Tb927.11.3030 (phosphoribosylpyrophosphate synthetase, putative), Trypanosoma brucei [Tb927.11.3030:mRNA-p1]

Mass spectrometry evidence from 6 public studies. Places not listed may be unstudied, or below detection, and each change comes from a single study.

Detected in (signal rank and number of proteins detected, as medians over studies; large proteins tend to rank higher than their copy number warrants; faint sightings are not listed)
- cultured cells  #440 of 3700 (4 studies, 330 to 480)
- bloodstream form  #510 of 3900 (1 study)

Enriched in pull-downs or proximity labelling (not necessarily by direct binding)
- anti-GFP pull-downs from cryomilled Trypanosoma brucei cells | TbVPS23 pull-down vs untagged control pull-down | 2.2× (n=2)